== ACAT1 – Acetyl-CoA acetyltransferase 1 in Sus scrofa ==

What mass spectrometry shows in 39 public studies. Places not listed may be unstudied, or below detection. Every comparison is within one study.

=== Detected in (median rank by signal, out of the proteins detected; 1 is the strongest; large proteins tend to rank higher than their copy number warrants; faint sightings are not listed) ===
• left ventricle: #62 of 5000 (1 study)
• right ventricle: #69 of 5000 (1 study)
• right atrium: #88 of 5200 (1 study)
• left atrium: #91 of 5200 (1 study)
• IPEC-J2 cells: #85 of 2000 (1 study)
• heart: #120 of 2400 (1 study)
• IPEC-J2 cells (Sus scrofa with Salmonella enterica): #130 of 2100 (1 study)
• heart: #110 of 1400 (1 study)
• longissimus dorsi muscle: #260 of 5100 (1 study)
• liver: #240 of 3700 (2 studies, 180 to 290)
• pituitary gland: #330 of 6400 (1 study)
• granulosa cells: #250 of 3700 (2 studies, 200 to 300)
• fermented sausage (Sus scrofa with Lactococcus lactis): #180 of 1900 (1 study)
• cerebral cortex: #320 of 4600 (1 study)
• skeletal muscle: #210 of 1900 (2 studies, 180 to 230)
• heart left ventricle: #240 of 2400 (2 studies, 140 to 330)
• caudate nucleus: #390 of 5100 (1 study)
• pancreatic ductal organoids: #600 of 8300 (1 study)
• anterior pituitary cells: #540 of 6400 (1 study)
• pancreas: #550 of 6500 (2 studies, 430 to 670)
• vocal fold: #280 of 1600 (1 study)
• oocytes: #300 of 1700 (1 study)
• endometrium: #560 of 5100 (1 study)
• stomach fundus: #400 of 2400 (1 study)
• peripheral blood mononuclear cells: #450 of 2800 (1 study)
• sperm: #340 of 1500 (2 studies, 250 to 420)
• bladder urothelium: #210 of 490 (1 study)
• airway leukocytes: #500 of 2400 (1 study)
• lung: #700 of 4600 (1 study)
• glomerulus: #380 of 1400 (1 study)
• ileum: #620 of 3300 (1 study)
• sperm: #460 of 1700 (1 study)
• distal colon: #650 of 3200 (1 study)
• duodenum: #710 of 3500 (1 study)
• kidney: #710 of 3300 (1 study)
• breast: #590 of 2200 (1 study)
• lung: #820 of 4200 (2 studies, 380 to 1300)
• skeletal muscle: #360 of 780 (1 study)
• jejunum: #760 of 3500 (1 study)
• lung lower lobe: #740 of 3200 (1 study)
• lung upper lobe: #710 of 2900 (1 study)
• cecum: #800 of 3500 (1 study)
• small intestine submucosa: #730 of 1300 (1 study)
• jejunum: #750 of 1300 (1 study)
• stomach pylorus: #1200 of 3000 (1 study)
• artery: #1000 of 2100 (1 study)
• jejunum (Sus scrofa domesticus with Porcine epidemic diarrhea virus): #820 of 1300 (1 study)
• proximal colon: #1500 of 3500 (1 study)

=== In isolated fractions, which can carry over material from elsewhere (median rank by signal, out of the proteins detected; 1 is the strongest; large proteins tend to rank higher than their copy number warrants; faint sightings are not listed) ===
• liver, microsomes: #260 of 1800 (1 study)
• kidney, cytosol: #350 of 1600 (1 study)

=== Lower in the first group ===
• backfat of Ningxiang barrow pigs; 360 days vs 60 days of age: 1.5-fold (n=3)
• skeletal muscle (tibialis cranialis) of 3.5-month-old pigs; Duchenne muscular dystrophy model (DMD exon 52 deletion) vs wild type: 2.2-fold (n=3)